**Prodh Proline dehydrogenase in Rattus norvegicus [F1MAR6]**

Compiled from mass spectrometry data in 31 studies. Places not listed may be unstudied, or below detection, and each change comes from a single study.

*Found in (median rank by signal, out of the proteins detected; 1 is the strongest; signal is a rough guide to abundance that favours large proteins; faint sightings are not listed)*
liver [rank 840 of 3500 (7 studies, 390 to 2700)]
kidney tubules [rank 1200 of 5900 (1 study)]
brain [rank 1600 of 5400 (2 studies, 1400 to 1700)]
cerebellar white matter [rank 1500 of 4900 (1 study)]
frontal cortex [rank 1800 of 6700 (1 study)]
primary hepatocytes [rank 1100 of 2200 (1 study)]
glomerulus [rank 2000 of 6200 (1 study)]
heart left ventricle [rank 1400 of 2800 (1 study)]
kidney [rank 2300 of 7300 (3 studies, 1600 to 3800)]
spinal cord [rank 2400 of 6700 (2 studies, 1300 to 3400)]
trigeminal ganglion [rank 2000 of 4800 (1 study)]
medial amygdala [rank 2000 of 4500 (1 study)]
cerebellum molecular layer [rank 2200 of 5100 (1 study)]
hippocampus [rank 2200 of 4800 (7 studies, 1700 to 3000)]
heart [rank 2300 of 4400 (3 studies, 1900 to 2700)]
neocortex [rank 2000 of 3300 (1 study)]
nucleus accumbens [rank 3000 of 5900 (2 studies, 2900 to 3000)]
cerebral cortex [rank 2700 of 3900 (1 study)]
neurointermediate lobe of pituitary [rank 4900 of 7800 (1 study)]

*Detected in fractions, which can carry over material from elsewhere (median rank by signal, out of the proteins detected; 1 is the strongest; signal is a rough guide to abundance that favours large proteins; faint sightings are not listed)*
liver, microsomes [rank 780 of 5400 (1 study)]
frontal cortex, synaptosomes [rank 1100 of 6700 (1 study)]

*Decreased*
liver of adult female Wistar rats | pregnancy (day 18 of gestation) vs non-pregnant | 2.1-fold (n=7)

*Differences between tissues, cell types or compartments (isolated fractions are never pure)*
Rattus norvegicus | brain vs liver | 1.6-fold lower (n=3)
Rattus norvegicus | kidney vs liver | 2.4-fold lower (n=3)
Rattus norvegicus | tubules vs glomeruli, after ex vivo perifusion | 2.6-fold higher (n=3)
Rattus norvegicus | lung vs kidney | 2.1-fold lower (n=4)
Rattus norvegicus | testis vs liver | quantified only in liver (n=3)